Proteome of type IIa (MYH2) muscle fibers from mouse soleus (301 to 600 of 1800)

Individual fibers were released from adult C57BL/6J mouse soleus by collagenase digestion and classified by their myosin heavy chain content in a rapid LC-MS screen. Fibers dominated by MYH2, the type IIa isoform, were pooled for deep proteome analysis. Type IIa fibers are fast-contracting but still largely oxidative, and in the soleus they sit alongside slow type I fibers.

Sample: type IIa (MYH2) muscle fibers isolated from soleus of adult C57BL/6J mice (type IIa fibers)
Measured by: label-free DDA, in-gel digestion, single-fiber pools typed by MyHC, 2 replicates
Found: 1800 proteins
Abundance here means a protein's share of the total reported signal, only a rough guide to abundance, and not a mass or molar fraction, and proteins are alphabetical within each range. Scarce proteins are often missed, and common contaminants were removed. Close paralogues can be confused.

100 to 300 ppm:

| gene | protein |
| --- | --- |
| Acad12 | Acyl-Coenzyme A dehydrogenase family, member 12 |
| Fabp3 | Fatty acid-binding protein, heart |
| Mtnd1 | NADH-ubiquinone oxidoreductase chain 1 |

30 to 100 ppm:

| gene name | protein name |
| --- | --- |
| Abcb7 | Iron-sulfur clusters transporter ABCB7, mitochondrial |
| Abcb8 | Mitochondrial potassium channel ATP-binding subunit |
| Abce1 | ATP-binding cassette sub-family E member 1 |
| Abhd11 | sn-1-specific diacylglycerol lipase ABHD11 |
| Acad8 | Isobutyryl-CoA dehydrogenase, mitochondrial |
| Acox1 | Peroxisomal acyl-coenzyme A oxidase 1 |
| Actc1 | Actin, alpha cardiac muscle 1 |
| Actr1a | Alpha-centractin |
| Adipoq | Adiponectin |
| Afg3l2 | Mitochondrial inner membrane m-AAA protease component AFG3L2 |
| Ak1 | Adenylate kinase isoenzyme 1 |
| Ak2 | Adenylate kinase 2, mitochondrial |
| Ak3 | GTP:AMP phosphotransferase AK3, mitochondrial |
| Akr1b10 | aldose reductase |
| Ampd1 | AMP deaminase 1 |
| Ankrd2 | Ankyrin repeat domain-containing protein 2 |
| Anxa4 | Annexin A4 |
| Anxa5 | Annexin A5 |
| Apmap | Adipocyte plasma membrane-associated protein |
| Apoo | MICOS complex subunit Mic26 |
| Asph | Aspartyl/asparaginyl beta-hydroxylase |
| Atp5mj | ATP synthase F(0) complex subunit j, mitochondrial |
| Atp5pf | ATP synthase peripheral stalk subunit F6, mitochondrial |
| Auh | Methylglutaconyl-CoA hydratase, mitochondrial |
| Bckdha | 2-oxoisovalerate dehydrogenase subunit alpha, mitochondrial |
| Bckdhb | 2-oxoisovalerate dehydrogenase subunit beta, mitochondrial |
| Bckdk | Branched-chain alpha-ketoacid dehydrogenase kinase |
| Bphl | Serine hydrolase BPHL |
| Bsg | Basigin |
| C1qbp | Complement component 1 Q subcomponent-binding protein, mitochondrial |
| Cacna1s | Voltage-dependent L-type calcium channel subunit alpha-1S |
| Cacnb1 | Voltage-dependent L-type calcium channel subunit beta-1 |
| Calu | Calumenin |
| Cap2 | Adenylyl cyclase-associated protein 2 |
| Cav1 | Caveolin-1 |
| Cavin1 | Caveolae-associated protein 1 |
| Cbr4 | 3-oxoacyl-[acyl-carrier-protein] reductase |
| Cct2 | T-complex protein 1 subunit beta |
| Cct3 | T-complex protein 1 subunit gamma |
| Cct4 | T-complex protein 1 subunit delta |
| Cct5 | T-complex protein 1 subunit epsilon |
| Cct6a | T-complex protein 1 subunit zeta |
| Cct7 | T-complex protein 1 subunit eta |
| Cct8 | T-complex protein 1 subunit theta |
| Cdh13 | Cadherin-13 |
| Cfl2 | Cofilin-2 |
| Col6a3 | Collagen, type VI, alpha 3 |
| Coq10a | Coenzyme Q-binding protein COQ10 homolog B, mitochondrial |
| Coq3 | Ubiquinone biosynthesis O-methyltransferase, mitochondrial |
| Coq5 | 2-methoxy-6-polyprenyl-1,4-benzoquinol methylase, mitochondrial |
| Cox6a2 | Cytochrome c oxidase subunit 6A2, mitochondrial |
| Cox7a2 | Cytochrome c oxidase subunit 7A2, mitochondrial |
| Ctsd | Cathepsin D |
| Cyb5b | Cytochrome b5 type B |
| Cyb5r3 | NADH-cytochrome b5 reductase 3 |
| Dbt | Lipoamide acyltransferase component of branched-chain alpha-keto acid dehydrogenase complex, mitochondrial |
| Dhrs7c | Dehydrogenase/reductase SDR family member 7C |
| Dnajc11 | DnaJ homolog subfamily C member 11 |
| Dnm1l | Dynamin-1-like protein |
| Dync1h1 | Cytoplasmic dynein 1 heavy chain 1 |
| Eef1g | Elongation factor 1-gamma |
| Eef2 | Elongation factor 2 |
| Ehd2 | EH domain-containing protein 2 |
| Ephx2 | Bifunctional epoxide hydrolase 2 |
| Fahd2a | Oxaloacetate tautomerase Fahd2a, mitochondrial |
| Fam162a | Protein FAM162A |
| Fam210a | Protein FAM210A |
| Fech | Ferrochelatase, mitochondrial |
| Fhl3 | Four and a half LIM domains protein 3 |
| Fis1 | Mitochondrial fission 1 protein |
| Fkbp1a | Peptidyl-prolyl cis-trans isomerase FKBP1A |
| Fundc2 | FUN14 domain-containing protein 2 |
| Gfm1 | Elongation factor G, mitochondrial |
| Gm20390 | Nucleoside diphosphate kinase |
| Gm20425 |  |
| Gnb2 | Guanine nucleotide-binding protein G(I)/G(S)/G(T) subunit beta-2 |
| Got1 | Aspartate aminotransferase, cytoplasmic |
| Gpd2 | Glycerol-3-phosphate dehydrogenase, mitochondrial |
| Grpel1 | GrpE protein homolog 1, mitochondrial |
| Gstz1 | Maleylacetoacetate isomerase |
| Gyg1 | Glycogenin-1 |
| H2az2/H2az1 | Histone H2A.V |
| Hdhd5 | Haloacid dehalogenase-like hydrolase domain-containing 5 |
| Higd1a | HIG1 domain family member 1A, mitochondrial |
| Hint2 | Adenosine 5'-monophosphoramidase HINT2 |
| Hmgcl | Hydroxymethylglutaryl-CoA lyase, mitochondrial |
| Hsd17b4 | Peroxisomal multifunctional enzyme type 2 |
| Hsd17b8 | (3R)-3-hydroxyacyl-CoA dehydrogenase |
| Hsp90b1 | Endoplasmin |
| Hspa4 | Heat shock 70 kDa protein 4 |
| Hspb2 | Heat shock protein beta-2 |
| Hspb7 | Heat shock protein beta-7 |
| Iars2 | Isoleucine--tRNA ligase, mitochondrial |
| Igkc | Immunoglobulin kappa constant |
| Isoc2a | Isochorismatase domain-containing protein 2A |
| Jph1 | Junctophilin-1 |
| Jph2 | Junctophilin-2 |
| Jsrp1 | Junctional sarcoplasmic reticulum protein 1 |
| Kgd4 | Alpha-ketoglutarate dehydrogenase component 4 |
| Klhl40 | Kelch-like protein 40 |
| Lamb2 | Laminin subunit beta-2 |
| Lamp1 | Lysosome-associated membrane glycoprotein 1 |
| Lap3 | Cytosol aminopeptidase |
| Lmna | Prelamin-A/C |
| Lmod2 | Leiomodin-2 |
| Macrod1 | ADP-ribose glycohydrolase MACROD1 |
| Maob | Amine oxidase [flavin-containing] B |
| Mccc1 | Methylcrotonoyl-CoA carboxylase subunit alpha, mitochondrial |
| Mcu | Calcium uniporter protein, mitochondrial |
| Me3 | NADP-dependent malic enzyme, mitochondrial |
| Mecr | Enoyl-[acyl-carrier-protein] reductase, mitochondrial |
| Mgst1 | Microsomal glutathione S-transferase 1 |
| Mgst3 | Glutathione S-transferase 3, mitochondrial |
| Micos10 | MICOS complex subunit Mic10 |
| Micos13 | MICOS complex subunit MIC13 |
| Mmut | Methylmalonyl-CoA mutase, mitochondrial |
| Mpc2 | Mitochondrial pyruvate carrier 2 |
| Mt-Cyb | Cytochrome b |
| mt-Nd2 | NADH-ubiquinone oxidoreductase chain 2 |
| Mtarc2 | Mitochondrial amidoxime reducing component 2 |
| Mtfp1 | Mitochondrial fission process protein 1 |
| Mtx1 | Metaxin-1 |
| Mtx2 | Metaxin-2 |
| Mvp | Major vault protein |
| Myo18a | Unconventional myosin-XVIIIa |
| Nceh1 | Neutral cholesterol ester hydrolase 1 |
| Ndrg2 | Protein NDRG2 |
| Ndufb1 | NADH dehydrogenase [ubiquinone] 1 beta subcomplex subunit 1 |
| Ndufb2 | NADH dehydrogenase [ubiquinone] 1 beta subcomplex subunit 2, mitochondrial |
| Ndufv3 | NADH:ubiquinone oxidoreductase core subunit V3 |
| Nfs1 | Cysteine desulfurase |
| Nid1 | Nidogen-1 |
| Oat | Ornithine aminotransferase, mitochondrial |
| Opa1 | Dynamin-like GTPase OPA1, mitochondrial |
| Opa3 | Optic atrophy 3 protein homolog |
| Padi2 | Protein-arginine deiminase type-2 |
| Pc | Pyruvate carboxylase, mitochondrial |
| Pdia6 | Protein disulfide-isomerase A6 |
| Pdk1 | [Pyruvate dehydrogenase (acetyl-transferring)] kinase isozyme 1, mitochondrial |
| Pdp1 | [Pyruvate dehydrogenase [acetyl-transferring]]-phosphatase 1, mitochondrial |
| Pdpr | Pyruvate dehydrogenase phosphatase regulatory subunit, mitochondrial |
| Pgk1 | Phosphoglycerate kinase 1 |
| Pgm1 | Phosphoglucomutase-1 |
| Phka1 | Phosphorylase b kinase regulatory subunit alpha, skeletal muscle isoform |
| Pitrm1 | Presequence protease, mitochondrial |
| Pmpca | Mitochondrial-processing peptidase subunit alpha |
| Pmpcb | Mitochondrial-processing peptidase subunit beta |
| Ppa2 | Inorganic pyrophosphatase 2, mitochondrial |
| Ppib | Peptidyl-prolyl cis-trans isomerase B |
| Ppp1cb | Serine/threonine-protein phosphatase PP1-beta catalytic subunit |
| Ppp2ca | Serine/threonine-protein phosphatase 2A catalytic subunit alpha isoform |
| Prdx1 | Peroxiredoxin-1 |
| Prxl2a | Peroxiredoxin-like 2A |
| Psma1 | Proteasome subunit alpha type-1 |
| Psma3 | Proteasome subunit alpha type-3 |
| Psma4 | Proteasome subunit alpha type-4 |
| Psma6 | Proteasome subunit alpha type-6 |
| Psma7/Psma8 | Proteasome subunit alpha type-7 |
| Psmb5 | Proteasome subunit beta type-5 |
| Psmd1 | 26S proteasome non-ATPase regulatory subunit 1 |
| Psmd11 | 26S proteasome non-ATPase regulatory subunit 11 |
| Psmd2 | 26S proteasome non-ATPase regulatory subunit 2 |
| Psmd3 | 26S proteasome non-ATPase regulatory subunit 3 |
| Psmd6 | 26S proteasome non-ATPase regulatory subunit 6 |
| Ptges2 | Prostaglandin E synthase 2 |
| Pygb | Glycogen phosphorylase, brain form |
| Q8VE95 | UPF0598 protein C8orf82 homolog |
| Rab10 | Ras-related protein Rab-10 |
| Rab11b/Rab11a | Ras-related protein Rab-11B |
| Rab1a | Ras-related protein Rab-1A |
| Reep5 | Receptor expression-enhancing protein |
| Rmdn1 | Regulator of microtubule dynamics protein 1 |
| Rpl12 | Large ribosomal subunit protein uL11 |
| Rplp0 | Large ribosomal subunit protein uL10 |
| Rpn1 | Dolichyl-diphosphooligosaccharide--protein glycosyltransferase subunit 1 |
| Rpn2 | Dolichyl-diphosphooligosaccharide--protein glycosyltransferase subunit 2 |
| Rps16 | Small ribosomal subunit protein uS9 |
| Rps19 | Small ribosomal subunit protein eS19 |
| Rps3 | Small ribosomal subunit protein uS3 |
| Rps3a | Small ribosomal subunit protein eS1 |
| Rps4x | Small ribosomal subunit protein eS4 |
| Rps5 | Small ribosomal subunit protein uS7 |
| Rps7 | Small ribosomal subunit protein eS7 |
| Rtn4ip1 | NAD(P)H oxidoreductase RTN4IP1, mitochondrial |
| Sacm1l | Phosphatidylinositol-3-phosphatase SAC1 |
| Sccpdh | Saccharopine dehydrogenase-like oxidoreductase |
| Sdhc | Succinate dehydrogenase cytochrome b560 subunit, mitochondrial |
| Sfn | 14-3-3 protein sigma |
| Sh3bgr | SH3 domain-binding glutamic acid-rich protein |
| Slirp | SRA stem-loop-interacting RNA-binding protein, mitochondrial |
| Sptbn1 | Spectrin beta chain, non-erythrocytic 1 |
| Stim1 | Stromal interaction molecule 1 |
| Stoml2 | Stomatin-like protein 2, mitochondrial |
| Suox | Sulfite oxidase, mitochondrial |
| Synm | Synemin |
| Taco1 | Translational activator of cytochrome c oxidase 1 |
| Tcp1 | T-complex protein 1 subunit alpha |
| Tfam | Transcription factor A, mitochondrial |
| Timm44 | Mitochondrial import inner membrane translocase subunit TIM44 |
| Tmed10 | Transmembrane emp24 domain-containing protein 10 |
| Tmem109 | Voltage-gated monoatomic cation channel TMEM109 |
| Tmem38b | Trimeric intracellular cation channel type B |
| Tmem65 | Transmembrane protein 65 |
| Trap1 | Heat shock protein 75 kDa, mitochondrial |
| Trdn | Triadin |
| Tuba1b | Tubulin alpha-1B chain |
| Tuba4a | Tubulin alpha-4A chain |
| Tubb4b/Tubb4a | Tubulin beta-4B chain |
| Txn | Thioredoxin |
| Vapa | Vesicle-associated membrane protein-associated protein A |
| Vapb | Vesicle-associated membrane protein-associated protein B |
| Vcl | Vinculin |
| Vim | Vimentin |
| Vwa8 | von Willebrand factor A domain-containing protein 8 |
| Wdr1 | WD repeat-containing protein 1 |
| Ybx3 | Y-box-binding protein 3 |
| Ywhaz | 14-3-3 protein zeta/delta |

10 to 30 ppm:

| gene name | protein |
| --- | --- |
| Acot9/Acot10 | Acyl-coenzyme A thioesterase 9, mitochondrial |
| Acp6 | Lysophosphatidic acid phosphatase type 6 |
| Acsf3 | Malonate--CoA ligase ACSF3, mitochondrial |
| Adhfe1 | Hydroxyacid-oxoacid transhydrogenase, mitochondrial |
| Aldh5a1 | Succinate-semialdehyde dehydrogenase, mitochondrial |
| Anxa11 | Annexin A11 |
| Aqp1 | Aquaporin-1 |
| Aspn | Asporin |
| Atad3a | ATPase family AAA domain-containing protein 3A |
| Atl2 | Atlastin-2 |
| Bcap31 | B-cell receptor-associated protein 31 |
| Bin1 | Myc box-dependent-interacting protein 1 |
| Cacnb3 | Voltage-dependent L-type calcium channel subunit beta-3 |
| Cltc | Clathrin heavy chain 1 |
| Col1a2 | Collagen alpha-2(I) chain |
| Cox7b | Cytochrome c oxidase subunit 7B, mitochondrial |
| Cse1l | Exportin-2 |
| Ddb1 | DNA damage-binding protein 1 |
| Ddost | Dolichyl-diphosphooligosaccharide--protein glycosyltransferase 48 kDa subunit |
| Dnaja2 | DnaJ homolog subfamily A member 2 |
| Dnaja3 | DnaJ homolog subfamily A member 3, mitochondrial |
| Dnaja4 | DnaJ homolog subfamily A member 4 |
| Endog | Endonuclease G, mitochondrial |
| Epdr1 | Mammalian ependymin-related protein 1 |
| Ethe1 | Persulfide dioxygenase ETHE1, mitochondrial |
| Fxr1 | RNA-binding protein FXR1 |
| Gcdh | Glutaryl-CoA dehydrogenase, mitochondrial |
| Gsdma/Gsdma2 | Gasdermin-A |
| H1-2 | Histone H1.2 |
| L2hgdh | L-2-hydroxyglutarate dehydrogenase, mitochondrial |
| Lamb1 | Laminin subunit beta-1 |
| Lnpk | Endoplasmic reticulum junction formation protein lunapark |
| Mlycd | Malonyl-CoA decarboxylase, mitochondrial |
| Mrpl12 | Large ribosomal subunit protein bL12m |
| Mtatp6 | ATP synthase F(0) complex subunit a |
| Naxd | ATP-dependent (S)-NAD(P)H-hydrate dehydratase |
| Naxe | NAD(P)H-hydrate epimerase |
| Nit2 | Omega-amidase NIT2 |
| Pabpc4 | Polyadenylate-binding protein |
| Park7 | Parkinson disease protein 7 homolog |
| Pbxip1 | Pre-B-cell leukemia transcription factor-interacting protein 1 |
| Pcyox1 | Prenylcysteine oxidase 1 |
| Pdk4 | [Pyruvate dehydrogenase (acetyl-transferring)] kinase isozyme 4, mitochondrial |
| Ppif | Peptidyl-prolyl cis-trans isomerase F, mitochondrial |
| Prdx2 | Peroxiredoxin-2 |
| Psma5 | Proteasome subunit alpha type-5 |
| Psmb1 | Proteasome subunit beta type-1 |
| Psmb3 | Proteasome subunit beta type-3 |
| Psmb4 | Proteasome subunit beta type-4 |
| Psmd13 | 26S proteasome non-ATPase regulatory subunit 13 |
| Psmd7 | 26S proteasome non-ATPase regulatory subunit 7 |
| Psmd8 | 26S proteasome non-ATPase regulatory subunit 8 |
| Pura | Transcriptional activator protein Pur-alpha |
| Rab14 | Ras-related protein Rab-14 |
| Rab18 | Ras-related protein Rab-18 |
| Rab2a/Rab2b | Ras-related protein Rab-2A |
| Rab6a/Rab6b | Ras-related protein Rab-6A |
| Rpl11 | Large ribosomal subunit protein uL5 |
| Rpl30 | Large ribosomal subunit protein eL30 |
| Rps18 | Small ribosomal subunit protein uS13 |
| Rps20 | Small ribosomal subunit protein uS10 |
| S100a6 | Protein S100-A6 |
| Sdhd | Succinate dehydrogenase [ubiquinone] cytochrome b small subunit, mitochondrial |
| Serhl | Serine hydrolase-like protein |
| Sgcd | Delta-sarcoglycan |
| Sgcg | Gamma-sarcoglycan |
| Slc16a1 | Monocarboxylate transporter 1 |
| Slc25a42 | Mitochondrial coenzyme A transporter SLC25A42 |
| Spryd4 | SPRY domain-containing protein 4 |
| Ssbp1 | Single-stranded DNA-binding protein, mitochondrial |
| Sypl1 | Synaptophysin-like protein 1 |
| Timm50 | Mitochondrial import inner membrane translocase subunit TIM50 |
| Tmem14c | Transmembrane protein 14C |
| Tmod1 | Tropomodulin-1 |
| Tomm22 | Mitochondrial import receptor subunit TOM22 homolog |
| Tomm40 | Mitochondrial import receptor subunit TOM40 homolog |
| Tsfm | Elongation factor Ts, mitochondrial |
| Tst | Thiosulfate sulfurtransferase |
| Txn2 | Thioredoxin, mitochondrial |
| Ucp3 | Putative mitochondrial transporter UCP3 |